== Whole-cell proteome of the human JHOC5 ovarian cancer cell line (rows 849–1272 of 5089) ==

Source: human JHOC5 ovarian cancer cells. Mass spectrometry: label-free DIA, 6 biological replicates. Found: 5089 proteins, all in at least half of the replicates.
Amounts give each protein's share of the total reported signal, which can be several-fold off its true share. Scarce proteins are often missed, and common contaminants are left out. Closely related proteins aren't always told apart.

849. GALNT2  0.02%
850. ACAA2  0.02%
851. TAF15  0.02%
852. SNRPE  0.02%
853. PLS1  0.02%
854. MCM4  0.02%
855. RPL36A  0.02%
856. BUB3  0.02%
857. IARS1  0.02%
858. UGGT1  0.02%
859. SEC61A1  0.02%
860. DTYMK  0.02%
861. GTPBP4  0.02%
862. SOD2  0.02%
863. GNS  0.02%
864. PGM1  0.02%
865. ANXA11  0.02%
866. LGALS3BP  0.02%
867. TIA1/TIAL1  0.02%
868. TWF1  0.02%
869. AGPS  0.02%
870. NLE1  0.02%
871. SNRNP200  0.02%
872. ALDH7A1  0.02%
873. ENAH  0.02%
874. SNRPA1  0.02%
875. ATP5PB  0.02%
876. ALDH9A1  0.02%
877. PSMB2  0.02%
878. RSL1D1  0.02%
879. TBCA  0.02%
880. PBK  0.02%
881. SLC25A6  0.02%
882. IDI1  0.02%
883. CRELD2  0.02%
884. THRAP3  0.019%
885. GNL3  0.019%
886. AK4  0.019%
887. GGH  0.019%
888. NDUFV1  0.019%
889. AASDHPPT  0.019%
890. AGRN  0.019%
891. USP39  0.019%
892. RRBP1  0.019%
893. TMPO  0.019%
894. PDLIM7  0.019%
895. HADHA  0.019%
896. CLINT1  0.019%
897. MRPL45  0.019%
898. TLN1  0.019%
899. PPP2R2A  0.019%
900. RAB18  0.019%
901. PLP2  0.019%
902. FERMT2  0.019%
903. TMEM167A  0.019%
904. XPO7  0.019%
905. MAGEA9  0.019%
906. ME2  0.019%
907. AARS1  0.019%
908. HNRNPH3  0.019%
909. RPS24  0.019%
910. HMGCS1  0.019%
911. LSM2  0.019%
912. SNRPF  0.019%
913. CD63  0.019%
914. NIT1  0.019%
915. DSP  0.019%
916. PCMT1  0.019%
917. PPP1R12A  0.019%
918. MKI67  0.019%
919. MAVS  0.019%
920. NECAP2  0.019%
921. MRPL19  0.019%
922. DRG1  0.019%
923. SCRN1  0.019%
924. CNN2  0.019%
925. SPTBN1  0.018%
926. DUT  0.018%
927. GHITM  0.018%
928. SNX3  0.018%
929. ATP6V1A  0.018%
930. LAMTOR1  0.018%
931. ADH5  0.018%
932. SARS1  0.018%
933. YAP1  0.018%
934. CD2AP  0.018%
935. EIF3J  0.018%
936. NUP93  0.018%
937. PARK7  0.018%
938. CTNNA1  0.018%
939. ARL8A/ARL8B  0.018%
940. SPTAN1  0.018%
941. PDAP1  0.018%
942. PFDN1  0.018%
943. PAFAH1B1  0.018%
944. NAPA  0.018%
945. LBR  0.018%
946. HMGA2  0.018%
947. ATAD3B/ATAD3A  0.018%
948. RRAGA  0.018%
949. EMC3  0.018%
950. FAM98B  0.018%
951. RBM47  0.018%
952. BLVRA  0.018%
953. MTPN  0.018%
954. PRPF6  0.018%
955. MYG1  0.018%
956. HSPG2  0.018%
957. DERL1  0.018%
958. DNM2  0.018%
959. CKAP5  0.018%
960. CPSF7  0.018%
961. DNAJC8  0.018%
962. ECPAS  0.018%
963. UBE2D3/UBE2D2  0.018%
964. IPO4  0.018%
965. SRSF11  0.018%
966. H1-3  0.018%
967. RANGAP1  0.018%
968. BIN1  0.018%
969. PRRC2C  0.018%
970. SRP14  0.018%
971. COPG1  0.018%
972. DPYSL2  0.018%
973. SF3A1  0.018%
974. CYRIB  0.018%
975. PSMD10  0.017%
976. HSD17B4  0.017%
977. MYO1B  0.017%
978. ARL1  0.017%
979. HGS  0.017%
980. MYCBP  0.017%
981. NDUFS7  0.017%
982. NOP58  0.017%
983. PCNP  0.017%
984. BPNT2  0.017%
985. UBA6  0.017%
986. IFI35  0.017%
987. MATR3  0.017%
988. TRAM1  0.017%
989. CAPRIN1  0.017%
990. TAX1BP3  0.017%
991. PIR  0.017%
992. PGRMC2  0.017%
993. SERPINH1  0.017%
994. CCAR2  0.017%
995. CDC5L  0.017%
996. EIF1B/EIF1  0.017%
997. SNRNP40  0.017%
998. AHSA1  0.017%
999. PFAS  0.017%
1000. RAB11B  0.017%
1001. PRPF8  0.017%
1002. TCOF1  0.017%
1003. ACTBL2  0.017%
1004. OGDH  0.017%
1005. GYG1  0.017%
1006. TMEM43  0.017%
1007. UBE2V2  0.017%
1008. KIF21A  0.017%
1009. PGAM5  0.017%
1010. CHMP7  0.017%
1011. EIF3M  0.017%
1012. COPZ1  0.017%
1013. SNRPB2  0.017%
1014. MARS1  0.017%
1015. YBX3  0.017%
1016. VBP1  0.017%
1017. SBDS  0.017%
1018. RAB9A  0.017%
1019. EHD4  0.017%
1020. CNPY2  0.017%
1021. BZW2  0.017%
1022. CYP51A1  0.017%
1023. ERAP1  0.017%
1024. NIP7  0.017%
1025. GNB2  0.017%
1026. NELFE  0.017%
1027. RAD23A  0.017%
1028. NPC1  0.017%
1029. DBN1  0.017%
1030. DDX19A/DDX19B  0.017%
1031. CRKL  0.017%
1032. DSG2  0.017%
1033. PAX8  0.017%
1034. MAT2B  0.017%
1035. MRPL41  0.017%
1036. HAT1  0.017%
1037. WDR43  0.016%
1038. JPT1  0.016%
1039. HMOX2  0.016%
1040. IMMT  0.016%
1041. TOMM22  0.016%
1042. SUGT1  0.016%
1043. NUDCD1  0.016%
1044. EIF4G2  0.016%
1045. HEBP1  0.016%
1046. NIBAN2  0.016%
1047. UPF1  0.016%
1048. CALD1  0.016%
1049. IARS2  0.016%
1050. ACADVL  0.016%
1051. REXO2  0.016%
1052. DYNLL1/DYNLL2  0.016%
1053. PES1  0.016%
1054. RDX  0.016%
1055. SAFB  0.016%
1056. PRKAR2B  0.016%
1057. MTDH  0.016%
1058. MAL2  0.016%
1059. NCSTN  0.016%
1060. FARSB  0.016%
1061. ABCE1  0.016%
1062. VAV2  0.016%
1063. GYS1  0.016%
1064. ZNRD2  0.016%
1065. EMG1  0.016%
1066. CNOT1  0.016%
1067. NCK1  0.016%
1068. DDX42  0.016%
1069. AHCYL1/AHCYL2  0.016%
1070. CASK  0.016%
1071. ADPRS  0.016%
1072. DNAJA3  0.016%
1073. PIK3C2A  0.016%
1074. RBM8A  0.016%
1075. ABHD14B  0.016%
1076. PSMB5  0.016%
1077. ARHGAP1  0.016%
1078. DNMT1  0.016%
1079. DAZAP1  0.016%
1080. PSMD12  0.016%
1081. NOP56  0.016%
1082. SH3BGRL3  0.016%
1083. RIPOR1  0.016%
1084. EIF4B  0.016%
1085. NLN  0.016%
1086. GNAI3  0.016%
1087. AKR1A1  0.016%
1088. EIF3L  0.016%
1089. CPSF6  0.016%
1090. PTPN1  0.016%
1091. ZC3H11A  0.016%
1092. EGFR  0.016%
1093. PHF6  0.016%
1094. HIP1R  0.016%
1095. NENF  0.016%
1096. ATXN2L  0.016%
1097. QPRT  0.016%
1098. RTCA  0.016%
1099. MRPL18  0.016%
1100. PNPO  0.016%
1101. PGLS  0.016%
1102. GLUD1/GLUD2  0.016%
1103. SAMM50  0.016%
1104. TM9SF3  0.016%
1105. IPO9  0.016%
1106. CISD2  0.015%
1107. TBCB  0.015%
1108. EPHX1  0.015%
1109. DBNL  0.015%
1110. MAIP1  0.015%
1111. STAU1  0.015%
1112. USP10  0.015%
1113. NDUFA4  0.015%
1114. VPS25  0.015%
1115. TPT1  0.015%
1116. TBCE  0.015%
1117. GRSF1  0.015%
1118. SLC25A1  0.015%
1119. CDC37  0.015%
1120. AP2B1/AP1B1  0.015%
1121. EEA1  0.015%
1122. DCXR  0.015%
1123. NIPSNAP2  0.015%
1124. MYO1D  0.015%
1125. PPFIBP1  0.015%
1126. ELOVL5  0.015%
1127. ALYREF  0.015%
1128. USO1  0.015%
1129. SEC13  0.015%
1130. SCCPDH  0.015%
1131. NAP1L4  0.015%
1132. TOP2A  0.015%
1133. NDUFA9  0.015%
1134. LCP1/PLS3  0.015%
1135. TUBB2A/TUBB2B  0.015%
1136. GAR1  0.015%
1137. HP1BP3  0.015%
1138. C1QBP  0.015%
1139. HSBP1  0.015%
1140. CAPG  0.015%
1141. CHERP  0.015%
1142. POLR1C  0.015%
1143. HINT1  0.015%
1144. UMPS  0.015%
1145. NUP85  0.015%
1146. CSNK2A1  0.015%
1147. GNL3L  0.015%
1148. SUCLG1  0.015%
1149. GRB2  0.015%
1150. SFXN1  0.015%
1151. SLC25A11  0.015%
1152. FKBP10  0.015%
1153. RAB6A  0.015%
1154. PDHA1  0.015%
1155. RIC8A  0.015%
1156. EEF1E1  0.015%
1157. VTA1  0.015%
1158. PDCD10  0.015%
1159. SPCS2  0.015%
1160. MRPL17  0.015%
1161. ATP5MF  0.015%
1162. GFM1  0.015%
1163. CDC42  0.015%
1164. IMPA1  0.015%
1165. EMC1  0.015%
1166. RAE1  0.015%
1167. RPA1  0.015%
1168. RFC5  0.015%
1169. CYFIP1  0.015%
1170. EDF1  0.015%
1171. GNAS  0.015%
1172. TPD52  0.015%
1173. TIMM50  0.015%
1174. TMED9  0.015%
1175. SLC25A4  0.015%
1176. PRPS1  0.015%
1177. ESYT1  0.015%
1178. NUDT5  0.015%
1179. SAFB2  0.015%
1180. REEP5  0.015%
1181. SEC16A  0.014%
1182. GRHPR  0.014%
1183. GFUS  0.014%
1184. CAT  0.014%
1185. NDUFS2  0.014%
1186. SRSF2  0.014%
1187. MARCKS  0.014%
1188. HDAC1  0.014%
1189. MRPL24  0.014%
1190. RBM39  0.014%
1191. UBAP2L  0.014%
1192. CHCHD2  0.014%
1193. DDX39B  0.014%
1194. PLPBP  0.014%
1195. CLIP1  0.014%
1196. UBE2Z  0.014%
1197. PPAT  0.014%
1198. MRPS23  0.014%
1199. TINAGL1  0.014%
1200. GOT1  0.014%
1201. DNAJC7  0.014%
1202. HCFC1  0.014%
1203. NAA15  0.014%
1204. IKBIP  0.014%
1205. DLD  0.014%
1206. TNKS1BP1  0.014%
1207. NDRG1  0.014%
1208. STK25/STK26  0.014%
1209. SMC1A  0.014%
1210. SRP68  0.014%
1211. DDX46  0.014%
1212. UBXN1  0.014%
1213. PSMB3  0.014%
1214. FAH  0.014%
1215. KTN1  0.014%
1216. SGTA  0.014%
1217. ADISSP  0.014%
1218. HNRNPA0  0.014%
1219. ECE1  0.014%
1220. AP2M1  0.014%
1221. RFK  0.014%
1222. GET3  0.014%
1223. NDRG3  0.014%
1224. EMD  0.014%
1225. SDHA  0.014%
1226. NPLOC4  0.014%
1227. EIF1AX  0.014%
1228. FHL1  0.014%
1229. CYC1  0.014%
1230. PRKAR1A  0.014%
1231. MTMR2  0.014%
1232. TTC1  0.014%
1233. NDUFB4  0.014%
1234. CLASP1  0.014%
1235. STX7  0.014%
1236. DNAJA1  0.014%
1237. GPD2  0.014%
1238. SRSF6  0.014%
1239. PLOD3  0.014%
1240. M6PR  0.014%
1241. UGP2  0.014%
1242. SAR1A  0.014%
1243. PDCD6  0.014%
1244. RPS6KA1  0.014%
1245. NTPCR  0.014%
1246. UFC1  0.014%
1247. SLC25A13  0.014%
1248. EPHA2  0.014%
1249. MRPL47  0.014%
1250. SNX12  0.014%
1251. COL4A2  0.014%
1252. SPART  0.014%
1253. ARPC3  0.013%
1254. CRTAP  0.013%
1255. PVR  0.013%
1256. ERP44  0.013%
1257. COL18A1  0.013%
1258. PFDN6  0.013%
1259. UBE2E1/UBE2E2  0.013%
1260. MAD2L1  0.013%
1261. DECR1  0.013%
1262. PGM2  0.013%
1263. ANP32E  0.013%
1264. TP53BP1  0.013%
1265. USP7  0.013%
1266. IPO7  0.013%
1267. IMPDH2  0.013%
1268. GMFB  0.013%
1269. HMGCL  0.013%
1270. UBTF  0.013%
1271. TTLL12  0.013%
1272. CLNS1A  0.013%